Title: Plasmodium falciparum PF3D7_0612900 (Nucleolar GTP-binding protein 1)

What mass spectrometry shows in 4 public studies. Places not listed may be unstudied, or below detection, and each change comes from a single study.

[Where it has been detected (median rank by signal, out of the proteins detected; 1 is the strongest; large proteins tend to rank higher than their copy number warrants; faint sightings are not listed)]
* asexual blood stage (Plasmodium falciparum with Homo sapiens)  rank 360 of 5900 (1 study)
* cultured cells (Plasmodium falciparum with Homo sapiens)  rank 390 of 2500 (1 study)
* gametocytes  rank 670 of 4300 (1 study)
* cultured cells  rank 1100 of 3800 (2 studies, 610 to 1500)

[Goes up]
* Plasmodium falciparum parasites in cultured human red blood cells, whole cell lysate | GID2 knockout vs wild type | 1.9× (n=5)